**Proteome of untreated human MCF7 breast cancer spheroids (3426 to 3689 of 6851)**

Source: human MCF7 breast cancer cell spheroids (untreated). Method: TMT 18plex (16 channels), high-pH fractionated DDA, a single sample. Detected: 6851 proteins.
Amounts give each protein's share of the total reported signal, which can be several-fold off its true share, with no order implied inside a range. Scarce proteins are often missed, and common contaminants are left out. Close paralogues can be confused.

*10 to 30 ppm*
Gene name,Protein
AAR2,Protein AAR2 homolog
ABI1,Abl interactor 1
ACP2,Lysosomal acid phosphatase
ACSS3,"Acyl-CoA synthetase short-chain family member 3, mitochondrial"
ADD1,Alpha-adducin
AGPAT1,1-acyl-sn-glycerol-3-phosphate acyltransferase alpha
AHR,Aryl hydrocarbon receptor
AKT2,RAC-beta serine/threonine-protein kinase
ANAPC2,Anaphase-promoting complex subunit 2
ANAPC5,Anaphase-promoting complex subunit 5
AP3S1,AP-3 complex subunit sigma-1
APAF1,Apoptotic protease-activating factor 1
ARHGAP18,Rho GTPase-activating protein 18
ARHGEF12,Rho guanine nucleotide exchange factor 12
ARID4B,AT-rich interactive domain-containing protein 4B
ARMCX1,Armadillo repeat-containing X-linked protein 1
ATAD3B,ATPase family AAA domain-containing protein 3B
ATP5MK,"ATP synthase F(0) complex subunit k, mitochondrial"
ATP6V1D,V-type proton ATPase subunit D
ATP8B1,Phospholipid-transporting ATPase IC
BAD,Bcl2-associated agonist of cell death
BAX,Apoptosis regulator BAX
BCAR3,Breast cancer anti-estrogen resistance protein 3
BCKDK,Branched-chain alpha-ketoacid dehydrogenase kinase
BCR,Breakpoint cluster region protein
BLTP2,Bridge-like lipid transfer protein family member 2
BMI1,Polycomb complex protein BMI-1
BRD7,Bromodomain-containing protein 7
BRI3BP,BRI3-binding protein
BSPRY,B box and SPRY domain-containing protein
BUD13,BUD13 homolog
C11orf68,UPF0696 protein C11orf68
C17orf75,Protein Njmu-R1
C6orf89,Bombesin receptor-activated protein C6orf89
CAB39L,Calcium-binding protein 39-like
CAMSAP2,Calmodulin-regulated spectrin-associated protein 2
CARS2,"Probable cysteine--tRNA ligase, mitochondrial"
CCDC51,Mitochondrial potassium channel
CCDC88A,Girdin
CCDC90B,"Coiled-coil domain-containing protein 90B, mitochondrial"
CDS2,Phosphatidate cytidylyltransferase 2
CFAP20,Cilia- and flagella-associated protein 20
CHMP7,Charged multivesicular body protein 7
CIC,Protein capicua homolog
CKB,Creatine kinase B-type
CLDN3,Claudin-3
CLPP,"ATP-dependent Clp protease proteolytic subunit, mitochondrial"
CNBP,CCHC-type zinc finger nucleic acid binding protein
CNNM3,Metal transporter CNNM3
COQ6,"Ubiquinone biosynthesis monooxygenase COQ6, mitochondrial"
COQ9,"Ubiquinone biosynthesis protein COQ9, mitochondrial"
COX5A,"Cytochrome c oxidase subunit 5A, mitochondrial"
COX7A2L,"Cytochrome c oxidase subunit 7A2-like, mitochondrial"
CRELD2,Protein disulfide isomerase CRELD2
CRLF3,Cytokine receptor-like factor 3
CROCC,Rootletin
CTTNBP2NL,CTTNBP2 N-terminal-like protein
CTU2,Cytoplasmic tRNA 2-thiolation protein 2
CWC27,Spliceosome-associated protein CWC27 homolog
CWF19L1,CWF19-like protein 1
CXorf38,Uncharacterized protein CXorf38
CYBC1,Cytochrome b-245 chaperone 1
CYP20A1,Cytochrome P450 20A1
DCUN1D5,DCN1-like protein 5
DENND10,DENN domain-containing protein 10
DHX8,ATP-dependent RNA helicase DHX8
DICER1,Endoribonuclease Dicer
DNAJA3,"DnaJ homolog subfamily A member 3, mitochondrial"
DNAJB12,DnaJ homolog subfamily B member 12
DOCK6,Dedicator of cytokinesis protein 6
EAPP,E2F-associated phosphoprotein
EI24,Etoposide-induced protein 2.4 homolog
EMC10,ER membrane protein complex subunit 10
ERCC3,General transcription and DNA repair factor IIH helicase/translocase subunit XPB
ERH,Enhancer of rudimentary homolog
ESRP1,Epithelial splicing regulatory protein 1
EXOSC4,Exosome complex component RRP41
FAM177A1,Protein FAM177A1
FECH,"Ferrochelatase, mitochondrial"
FKBP11,Peptidyl-prolyl cis-trans isomerase FKBP11
FLYWCH2,FLYWCH family member 2
FNDC3A,Fibronectin type-III domain-containing protein 3A
GALC,Galactocerebrosidase
GATAD2A,Transcriptional repressor p66-alpha
GDAP2,Ganglioside-induced differentiation-associated protein 2
GIT1,ARF GTPase-activating protein GIT1
GLS,"Glutaminase kidney isoform, mitochondrial"
GLT8D1,Glycosyltransferase 8 domain-containing protein 1
GOLM2,Protein GOLM2
GPR89B,Golgi pH regulator B
GRWD1,Glutamate-rich WD repeat-containing protein 1
H2AC21,Histone H2A type 2-B
HCCS,Holocytochrome c-type synthase
HEATR5B,HEAT repeat-containing protein 5B
HECTD3,E3 ubiquitin-protein ligase HECTD3
HMCES,Abasic site processing protein HMCES
HOOK2,Protein Hook homolog 2
HOOK3,Protein Hook homolog 3
HSF1,Heat shock factor protein 1
HSPA13,Heat shock 70 kDa protein 13
HSPG2,Basement membrane-specific heparan sulfate proteoglycan core protein
IMP4,U3 small nucleolar ribonucleoprotein protein IMP4
INTS14,Integrator complex subunit 14
INTS9,Integrator complex subunit 9
IQGAP3,Ras GTPase-activating-like protein IQGAP3
ITPK1,Inositol-tetrakisphosphate 1-kinase
IVNS1ABP,Influenza virus NS1A-binding protein
KIF20A,Kinesin-like protein KIF20A
KRI1,Protein KRI1 homolog
LENG1,Leukocyte receptor cluster member 1
LIPA,Lysosomal acid lipase/cholesteryl ester hydrolase
LRRC8A,Volume-regulated anion channel subunit LRRC8A
MAK16,Protein MAK16 homolog
MAPK7,Mitogen-activated protein kinase 7
MCU,"Calcium uniporter protein, mitochondrial"
MED14,Mediator of RNA polymerase II transcription subunit 14
MFF,Mitochondrial fission factor
MGAT2,"Alpha-1,6-mannosyl-glycoprotein 2-beta-N-acetylglucosaminyltransferase"
MGST1,Microsomal glutathione S-transferase 1
MICALL2,MICAL-like protein 2
MLYCD,"Malonyl-CoA decarboxylase, mitochondrial"
MMTAG2,Multiple myeloma tumor-associated protein 2
MORF4L2,Mortality factor 4-like protein 2
MOSPD2,Motile sperm domain-containing protein 2
MRGBP,MRG/MORF4L-binding protein
MRPL20,Large ribosomal subunit protein bL20m
MRPL22,Large ribosomal subunit protein uL22m
MRPL49,Large ribosomal subunit protein mL49
MRPL50,Large ribosomal subunit protein mL50
MRPL58,Large ribosomal subunit protein mL62
MRPS10,Small ribosomal subunit protein uS10m
MRPS2,Small ribosomal subunit protein uS2m
MSTO1,Protein misato homolog 1
MTARC2,Mitochondrial amidoxime reducing component 2
MTHFS,5-formyltetrahydrofolate cyclo-ligase
MYO10,Unconventional myosin-X
MYO5B,Unconventional myosin-Vb
NCAPG2,Condensin-2 complex subunit G2
NDC80,Kinetochore protein NDC80 homolog
NDUFB9,NADH dehydrogenase [ubiquinone] 1 beta subcomplex subunit 9
NEBL,Nebulette
NECAP2,Adaptin ear-binding coat-associated protein 2
NFATC4,"Nuclear factor of activated T-cells, cytoplasmic 4"
NFS1,Cysteine desulfurase
NFYC,Nuclear transcription factor Y subunit gamma
NHSL3,NHS-like protein 3
NOB1,RNA-binding protein NOB1
NOL3,Nucleolar protein 3
NT5DC3,5'-nucleotidase domain-containing protein 3
NUDT16L1,Tudor-interacting repair regulator protein
NUDT3,Diphosphoinositol polyphosphate phosphohydrolase 1
OGFOD1,Prolyl 3-hydroxylase OGFOD1
OPA3,Optic atrophy 3 protein
OSTF1,Osteoclast-stimulating factor 1
PAK4,Serine/threonine-protein kinase PAK 4
PALS1,Protein PALS1
PAXBP1,PAX3- and PAX7-binding protein 1
PAXX,Protein PAXX
PCCB,"Propionyl-CoA carboxylase beta chain, mitochondrial"
PCYOX1L,Prenylcysteine oxidase 1-like
PDE4DIP,Myomegalin
PDF,"Peptide deformylase, mitochondrial"
PDK1,"[Pyruvate dehydrogenase (acetyl-transferring)] kinase isozyme 1, mitochondrial"
PDLIM7,PDZ and LIM domain protein 7
PHKG2,"Phosphorylase b kinase gamma catalytic chain, liver/testis isoform"
PI4KA,Phosphatidylinositol 4-kinase alpha
PICK1,PRKCA-binding protein
PIGU,GPI-anchor transamidase component PIGU
PIH1D1,PIH1 domain-containing protein 1
PKN1,Serine/threonine-protein kinase N1
PKP2,Plakophilin-2
PLA2G15,Lysosomal phospholipase A and acyltransferase
PLPP6,Polyisoprenoid diphosphate/phosphate phosphohydrolase PLPP6
POGLUT3,Protein O-glucosyltransferase 3
POLA2,DNA polymerase alpha subunit B
POLB,DNA polymerase beta
POLR3A,DNA-directed RNA polymerase III subunit RPC1
POM121C,Nuclear envelope pore membrane protein POM 121C
PPIL1,Peptidyl-prolyl cis-trans isomerase-like 1
PPIL3,Peptidyl-prolyl cis-trans isomerase-like 3
PRMT3,Protein arginine N-methyltransferase 3
PRPF38B,Pre-mRNA-splicing factor 38B
PRPSAP1,Phosphoribosyl pyrophosphate synthase-associated protein 1
PTPRA,Receptor-type tyrosine-protein phosphatase alpha
PUDP,Pseudouridine-5'-phosphatase
PXMP2,Peroxisomal membrane protein 2
RAB12,Ras-related protein Rab-12
RAB4B,Ras-related protein Rab-4B
RAI1,Retinoic acid-induced protein 1
RALBP1,RalA-binding protein 1
RBCK1,RanBP-type and C3HC4-type zinc finger-containing protein 1
RBM42,RNA-binding protein 42
RBM6,RNA-binding protein 6
RMC1,Regulator of MON1-CCZ1 complex
RNF31,E3 ubiquitin-protein ligase RNF31
RPA3,Replication protein A 14 kDa subunit
RPF2,Ribosome production factor 2 homolog
RPTOR,Regulatory-associated protein of mTOR
RRP8,Ribosomal RNA-processing protein 8
RUFY2,RUN and FYVE domain-containing protein 2
S100A16,Protein S100-A16
S100A8,Protein S100-A8
SAP130,Histone deacetylase complex subunit SAP130
SCAF8,SR-related and CTD-associated factor 8
SCIN,Scinderin
SEC24B,Protein transport protein Sec24B
SENP3,Sentrin-specific protease 3
SGSH,N-sulphoglucosamine sulphohydrolase
SGSM3,Small G protein signaling modulator 3
SHCBP1,SHC SH2 domain-binding protein 1
SLC25A12,"Electrogenic aspartate/glutamate antiporter SLC25A12, mitochondrial"
SLC25A18,Mitochondrial glutamate carrier 2
SLC25A22,Mitochondrial glutamate carrier 1
SLC30A9,"Proton-coupled zinc antiporter SLC30A9, mitochondrial"
SMARCAD1,SWI/SNF-related matrix-associated actin-dependent regulator of chromatin subfamily A containing DEAD/H box 1
SMC5,Structural maintenance of chromosomes protein 5
SMYD5,Protein-lysine N-trimethyltransferase SMYD5
SNAPIN,SNARE-associated protein Snapin
SPATA20,Spermatogenesis-associated protein 20
SPRYD7,SPRY domain-containing protein 7
STAM2,Signal transducing adapter molecule 2
STRN3,Striatin-3
SUMO1,Small ubiquitin-related modifier 1
TAF7,Transcription initiation factor TFIID subunit 7
TBC1D4,TBC1 domain family member 4
TBC1D5,TBC1 domain family member 5
TC2N,Tandem C2 domains nuclear protein
TDRD7,Tudor domain-containing protein 7
TFB2M,"Dimethyladenosine transferase 2, mitochondrial"
TMCO3,Transmembrane and coiled-coil domain-containing protein 3
TMEM165,Putative divalent cation/proton antiporter TMEM165
TMEM192,Transmembrane protein 192
TMEM230,Transmembrane protein 230
TMEM245,Transmembrane protein 245
TMEM63B,Mechanosensitive cation channel TMEM63B
TOMM7,Mitochondrial import receptor subunit TOM7 homolog
TRIM21,E3 ubiquitin-protein ligase TRIM21
TRIP6,Thyroid receptor-interacting protein 6
TRMT1,tRNA (guanine(26)-N(2))-dimethyltransferase
TRMT5,tRNA (guanine(37)-N(1))-methyltransferase
TTC4,Tetratricopeptide repeat protein 4
TUBGCP3,Gamma-tubulin complex component 3
TVP23C,Golgi apparatus membrane protein TVP23 homolog C
UBR1,E3 ubiquitin-protein ligase UBR1
UCHL3,Ubiquitin carboxyl-terminal hydrolase isozyme L3
URM1,Ubiquitin-related modifier 1
USP11,Ubiquitin carboxyl-terminal hydrolase 11
USP16,Ubiquitin carboxyl-terminal hydrolase 16
USP34,Ubiquitin carboxyl-terminal hydrolase 34
UTP15,U3 small nucleolar RNA-associated protein 15 homolog
UTP4,U3 small nucleolar RNA-associated protein 4 homolog
VPS41,Vacuolar protein sorting-associated protein 41 homolog
WASH2P,WAS protein family homolog 2
WDFY1,WD repeat and FYVE domain-containing protein 1
WDR4,tRNA (guanine-N(7)-)-methyltransferase non-catalytic subunit WDR4
WDR6,tRNA (34-2'-O)-methyltransferase regulator WDR6
WDR70,WD repeat-containing protein 70
XPO6,Exportin-6
XRCC4,DNA repair protein XRCC4
YJU2,Splicing factor YJU2
ZC3H7A,Zinc finger CCCH domain-containing protein 7A
ZCCHC8,Zinc finger CCHC domain-containing protein 8
ZNF598,E3 ubiquitin-protein ligase ZNF598
ZNRD2,Protein ZNRD2